**Plasmodium falciparum Plasmodium RESA N-terminal domain-containing protein (PF3D7_0830600) [Q8IBD2]**

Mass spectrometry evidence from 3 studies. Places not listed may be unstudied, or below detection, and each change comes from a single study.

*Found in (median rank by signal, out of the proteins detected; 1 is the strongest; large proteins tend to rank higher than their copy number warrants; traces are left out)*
cultured cells (Plasmodium falciparum with Homo sapiens)	no. 1000 of 2600 (1 study)
cultured cells	no. 1600 of 3800 (2 studies, 1200 to 2000)
gametocytes	no. 2400 of 4300 (1 study)